**OBSCN (obscurin, cytoskeletal calmodulin and titin-interacting RhoGEF), Equus caballus [ENSECAP00000014761]**

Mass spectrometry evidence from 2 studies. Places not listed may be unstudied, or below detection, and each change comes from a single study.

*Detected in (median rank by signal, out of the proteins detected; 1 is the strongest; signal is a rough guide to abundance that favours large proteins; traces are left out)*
- right ventricle — rank 370 of 4600 (1 study)
- left ventricle — rank 860 of 3600 (2 studies, 320 to 1400)
- left atrium — rank 1100 of 3800 (2 studies, 330 to 1900)
- right atrium — rank 1300 of 3900 (2 studies, 520 to 2100)